## Trypanosoma brucei predicted zinc finger protein (Tb927.9.10570) [Tb927.9.10570:mRNA-p1]

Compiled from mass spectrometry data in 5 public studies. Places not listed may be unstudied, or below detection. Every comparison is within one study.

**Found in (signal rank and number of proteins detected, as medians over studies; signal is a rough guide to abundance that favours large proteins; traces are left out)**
- bloodstream form: rank 1000 of 3900 (1 study)
- cultured cells: rank 1100 of 3700 (4 studies, 990 to 2000)

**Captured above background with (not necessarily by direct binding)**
- CARP3-BirA* proximity labelling vs control [streptavidin pull-downs from Trypanosoma brucei bloodstream forms]: 3.6× (n=3)